**RPS10P5 (Putative ribosomal protein eS10-like) in Homo sapiens**

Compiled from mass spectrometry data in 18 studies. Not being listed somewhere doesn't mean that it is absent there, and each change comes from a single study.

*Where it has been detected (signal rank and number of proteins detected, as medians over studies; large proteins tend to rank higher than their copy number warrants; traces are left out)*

SEM cells: #160 of 8100 (1 study)
IMR-90 cells: #210 of 8500 (1 study)
B-ALL cells: #240 of 1800 (1 study)
spleen: #380 of 3200 (1 study)
ventricular zone: #350 of 2600 (1 study)
cortical plate: #360 of 2600 (1 study)
BT-474 cells: #870 of 7300 (2 studies, 500 to 1200)
glioblastoma primary cells: #650 of 3200 (1 study)
ACH-3P cells: #670 of 2600 (1 study)
C-33 A cells: #600 of 1400 (1 study)
urinary bladder: #1200 of 4600 (1 study)
HCC827 cells: #630 of 960 (1 study)
SiHa cells: #990 of 1400 (1 study)
induced hepatocytes: #2200 of 5900 (1 study)
SGBS preadipocytes: #1600 of 2600 (1 study)
MD55A3 cells: #3400 of 7700 (1 study)
PEO1 cells: #4300 of 6300 (1 study)

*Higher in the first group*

MYLIP knockdown vs non-targeting control [lysosomes isolated by Lyso-IP from human K562 CRISPRi cells (total lysosomal extract)]: 1.4× (n=3)
ATP6V1E1 knockdown vs non-targeting control [lysosomes isolated by Lyso-IP from human K562 CRISPRi cells (total lysosomal extract)]: 1.4× (n=3)

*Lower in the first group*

induced hepatocytes vs iPSCs, both control [induced hepatocytes differentiated from human iPSCs in culture vs human induced pluripotent stem cells]: 1.8× (n=5)

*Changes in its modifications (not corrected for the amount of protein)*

S157 phosphorylation (Q9NQ39): HBSS starvation (1 h) vs fed DMEM [human A549 cells]: 2× lower (n=6)